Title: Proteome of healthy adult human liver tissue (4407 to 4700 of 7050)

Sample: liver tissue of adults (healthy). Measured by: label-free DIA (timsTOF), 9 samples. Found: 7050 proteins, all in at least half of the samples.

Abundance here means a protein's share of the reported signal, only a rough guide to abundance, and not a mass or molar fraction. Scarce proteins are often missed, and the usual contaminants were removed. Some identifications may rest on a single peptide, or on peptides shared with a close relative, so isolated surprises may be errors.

4407. TES; 15 ppm
4408. FABP3; 15 ppm
4409. RBM28; 15 ppm
4410. PFKP; 15 ppm
4411. MT1X; 15 ppm
4412. IREB2; 15 ppm
4413. SLC25A32; 15 ppm, found in 8 of 9
4414. CAV2; 15 ppm
4415. ENTPD1; 15 ppm
4416. HBM; 15 ppm
4417. ITGB4; 15 ppm
4418. FAM234A; 15 ppm
4419. CTNNA3; 15 ppm, found in 8 of 9
4420. NES; 15 ppm
4421. GCH1; 15 ppm
4422. SPNS1; 15 ppm
4423. TPPP; 15 ppm
4424. NDUFAF1; 15 ppm
4425. ATP6V1C1; 15 ppm
4426. HEATR1; 15 ppm
4427. COBL; 15 ppm
4428. GPD1L; 15 ppm
4429. PHC2; 15 ppm
4430. MRC2; 15 ppm
4431. BRI3BP; 15 ppm
4432. KDELR2; 15 ppm
4433. SUSD2; 15 ppm
4434. WDR33; 15 ppm
4435. ARPP19; 15 ppm
4436. WDR55; 15 ppm
4437. TAB1; 15 ppm
4438. PDE6D; 15 ppm
4439. HNF1A; 15 ppm
4440. ANKRD16; 15 ppm
4441. CD2BP2; 15 ppm
4442. PISD; 15 ppm
4443. IGHV4-34; 15 ppm
4444. DIS3L2; 15 ppm
4445. PSMG1; 15 ppm
4446. ZC3HC1; 15 ppm
4447. PPFIA1; 15 ppm
4448. NUDT16L1; 15 ppm, found in 8 of 9
4449. NBEAL1; 15 ppm
4450. VWF; 15 ppm
4451. PRKAB1; 15 ppm
4452. NIPSNAP2; 15 ppm
4453. BCAP29; 15 ppm
4454. EIF4E2; 15 ppm
4455. FBXO4; 15 ppm
4456. GABPA; 15 ppm
4457. APBA1; 15 ppm
4458. SLC4A1AP; 15 ppm
4459. UQCC3; 15 ppm
4460. C9orf40; 15 ppm
4461. RINT1; 15 ppm
4462. ZNF148; 15 ppm
4463. INPP5D; 15 ppm
4464. DNAJB9; 15 ppm
4465. SESN2; 15 ppm, found in 8 of 9
4466. SORL1; 15 ppm
4467. FOXK1; 15 ppm
4468. MFGE8; 15 ppm, found in 5 of 9
4469. STRN4; 15 ppm
4470. VPS8; 15 ppm
4471. TSC22D4; 15 ppm
4472. CLC; 15 ppm
4473. APLP2; 15 ppm
4474. SEH1L; 15 ppm
4475. FMOD; 15 ppm
4476. RTF2; 15 ppm
4477. HPF1; 15 ppm
4478. NDUFAF7; 15 ppm
4479. NOP10; 15 ppm
4480. WDR81; 15 ppm
4481. PTH1R; 15 ppm, found in 8 of 9
4482. NUDT4B/NUDT4; 15 ppm
4483. REPS2; 15 ppm
4484. HPR; 15 ppm
4485. PODXL; 15 ppm
4486. ZNF451; 15 ppm, found in 8 of 9
4487. HTATSF1; 15 ppm
4488. HGF; 15 ppm, found in 6 of 9
4489. EEF1AKMT2; 15 ppm, found in 8 of 9
4490. EXOSC8; 15 ppm, found in 8 of 9
4491. C9orf78; 15 ppm
4492. MMP24OS; 15 ppm
4493. MED30; 15 ppm
4494. MINPP1; 15 ppm
4495. MRPS30; 15 ppm, found in 8 of 9
4496. FKBP10; 15 ppm
4497. SLC17A2; 15 ppm
4498. LNPEP; 15 ppm
4499. TBCE; 15 ppm
4500. UBXN7; 15 ppm
4501. NDUFAF5; 14 ppm
4502. CAPS; 14 ppm, found in 8 of 9
4503. HLA-E; 14 ppm
4504. COL15A1; 14 ppm
4505. PCDHGC3; 14 ppm, found in 8 of 9
4506. G6PC1; 14 ppm
4507. PICK1; 14 ppm
4508. MRPL18; 14 ppm
4509. TIMM10B; 14 ppm
4510. PEX6; 14 ppm
4511. COPRS; 14 ppm
4512. TOMM20; 14 ppm
4513. SERPINA10; 14 ppm
4514. SGF29; 14 ppm
4515. ASXL2; 14 ppm, found in 8 of 9
4516. GAK; 14 ppm
4517. MTRF1; 14 ppm
4518. NFIB; 14 ppm
4519. SUGP1; 14 ppm
4520. AKAP8L; 14 ppm
4521. CMTM8; 14 ppm
4522. CCDC9; 14 ppm
4523. TOR1B; 14 ppm
4524. MAP3K20; 14 ppm
4525. TMEM242; 14 ppm
4526. TRAF4; 14 ppm, found in 8 of 9
4527. SUPV3L1; 14 ppm
4528. DHODH; 14 ppm
4529. CD82; 14 ppm
4530. APOA5; 14 ppm
4531. GTPBP3; 14 ppm
4532. MAP2K4; 14 ppm
4533. RABL6; 14 ppm
4534. AAGAB; 14 ppm, found in 8 of 9
4535. RCC1L; 14 ppm
4536. PPP4R2; 14 ppm
4537. TRMU; 14 ppm
4538. WDR12; 14 ppm
4539. LIAS; 14 ppm
4540. VPS37B; 14 ppm, found in 8 of 9
4541. RAB4A; 14 ppm
4542. PIGS; 14 ppm
4543. LIG3; 14 ppm
4544. SPECC1L; 14 ppm
4545. FIBP; 14 ppm
4546. DNAJB6; 14 ppm
4547. RBPMS; 14 ppm
4548. SOD3; 14 ppm
4549. PYROXD2; 14 ppm, found in 8 of 9
4550. STAP2; 14 ppm
4551. RAPGEF5; 14 ppm, found in 5 of 9
4552. NT5C2; 14 ppm
4553. SCYL3; 14 ppm
4554. UBQLN4; 14 ppm
4555. ITSN2; 14 ppm
4556. CNPY4; 14 ppm
4557. RFC2; 14 ppm
4558. LMF1; 14 ppm
4559. TRPT1; 14 ppm
4560. SDC4; 14 ppm
4561. TRAPPC2/TRAPPC2B; 14 ppm
4562. CAMKK2; 14 ppm
4563. GSPT2; 14 ppm
4564. EMC8; 14 ppm
4565. PET117; 14 ppm
4566. LPIN2; 14 ppm
4567. ASAP1; 14 ppm
4568. TLR3; 14 ppm
4569. RBMXL1; 14 ppm
4570. STAT6; 14 ppm
4571. HMGN4; 14 ppm
4572. PLEKHG3; 14 ppm
4573. F13A1; 14 ppm
4574. BLOC1S3; 14 ppm
4575. DHX32; 14 ppm, found in 8 of 9
4576. LILRB1; 14 ppm, found in 8 of 9
4577. CD38; 14 ppm
4578. MRPS18B; 14 ppm
4579. HCK; 14 ppm
4580. DENND2B; 14 ppm, found in 8 of 9
4581. VARS2; 14 ppm
4582. BRCC3; 14 ppm
4583. KALRN; 14 ppm
4584. MICOS13; 14 ppm
4585. PHACTR4; 14 ppm
4586. TANC1; 14 ppm, found in 8 of 9
4587. NAA10; 14 ppm
4588. ATP2C1; 14 ppm, found in 8 of 9
4589. METTL3; 14 ppm
4590. ARK2N; 14 ppm, found in 7 of 9
4591. DTNA; 14 ppm
4592. PPP4R1; 14 ppm
4593. ASCC2; 14 ppm
4594. MRPL22; 14 ppm, found in 7 of 9
4595. PRRC2A; 14 ppm
4596. KMT2D; 14 ppm, found in 8 of 9
4597. LSM7; 14 ppm
4598. ANAPC1; 14 ppm, found in 8 of 9
4599. INTS9; 14 ppm
4600. VCPIP1; 14 ppm
4601. LYRM4; 14 ppm
4602. ARPIN; 14 ppm
4603. FBXL8; 14 ppm
4604. PVR; 14 ppm
4605. STX17; 14 ppm
4606. MAPK13; 14 ppm
4607. WDR43; 14 ppm, found in 8 of 9
4608. STK10; 14 ppm
4609. SERPINE2; 14 ppm
4610. ALG1; 14 ppm
4611. CCDC69; 14 ppm, found in 8 of 9
4612. INPP5A; 14 ppm, found in 8 of 9
4613. MBLAC1; 14 ppm
4614. EMP3; 14 ppm
4615. IL6ST; 14 ppm
4616. HSD3B7; 14 ppm
4617. PRPF38A; 14 ppm, found in 8 of 9
4618. TUBB4A; 14 ppm, found in 8 of 9
4619. GDAP2; 14 ppm
4620. EDEM3; 14 ppm
4621. GCC2; 14 ppm
4622. VPS50; 14 ppm
4623. SELENOS; 14 ppm
4624. MPRIP; 14 ppm
4625. TAF9; 14 ppm
4626. MRPL27; 14 ppm
4627. TAPT1; 14 ppm
4628. SLC12A2; 14 ppm
4629. ACTN3; 14 ppm
4630. RALGAPA1; 14 ppm
4631. NSMCE1; 14 ppm
4632. THOC2; 14 ppm
4633. GNG11; 14 ppm
4634. CSNK1G2; 14 ppm
4635. RRP8; 14 ppm
4636. RRAGB/RRAGA; 14 ppm
4637. RELCH; 14 ppm
4638. ZDHHC5; 14 ppm
4639. PIH1D1; 14 ppm
4640. PKN2; 14 ppm
4641. CARM1; 14 ppm
4642. TOMM34; 14 ppm
4643. NDST2; 14 ppm, found in 6 of 9
4644. COPZ2; 14 ppm
4645. PRPF38B; 13 ppm
4646. BRK1; 13 ppm
4647. SFT2D3; 13 ppm
4648. NOP16; 13 ppm
4649. SLC51B; 13 ppm, found in 8 of 9
4650. PTGS1; 13 ppm, found in 8 of 9
4651. LLGL1; 13 ppm
4652. GLT8D1; 13 ppm
4653. POM121C; 13 ppm
4654. RNGTT; 13 ppm, found in 8 of 9
4655. METAP1D; 13 ppm
4656. PARL; 13 ppm
4657. DTNBP1; 13 ppm, found in 8 of 9
4658. TRAPPC6A; 13 ppm, found in 8 of 9
4659. STRN; 13 ppm
4660. PXN; 13 ppm
4661. RHOT1; 13 ppm
4662. P4HA2; 13 ppm
4663. CNTN1; 13 ppm
4664. ERGIC3; 13 ppm
4665. TRIP4; 13 ppm
4666. NFYA; 13 ppm
4667. DHX29; 13 ppm
4668. IFIT3; 13 ppm
4669. BSDC1; 13 ppm
4670. ABCG8; 13 ppm
4671. RTN4IP1; 13 ppm
4672. PAN2; 13 ppm
4673. PKP4; 13 ppm
4674. MTIF2; 13 ppm
4675. ADAMTSL4; 13 ppm
4676. ANKRD17; 13 ppm, found in 8 of 9
4677. RECK; 13 ppm
4678. A0A0J9YY99 (Ig-like domain-containing protein); 13 ppm
4679. MAPKAPK2; 13 ppm
4680. PHLDB1; 13 ppm, found in 8 of 9
4681. RBM6; 13 ppm
4682. MCM3; 13 ppm
4683. MYO9B; 13 ppm
4684. RBX1; 13 ppm
4685. RTKN; 13 ppm
4686. SMAD2; 13 ppm
4687. ZNG1C/ZNG1E; 13 ppm
4688. OMA1; 13 ppm
4689. CEBPA; 13 ppm
4690. C1orf174; 13 ppm, found in 8 of 9
4691. ERI3; 13 ppm
4692. THRSP; 13 ppm
4693. AGPAT1; 13 ppm, found in 8 of 9
4694. LYSMD2; 13 ppm
4695. RTN2; 13 ppm, found in 6 of 9
4696. PPP1R12C; 13 ppm
4697. OLFML1; 13 ppm, found in 8 of 9
4698. CDC42EP4; 13 ppm
4699. HDGFL3; 13 ppm
4700. BCL7C; 13 ppm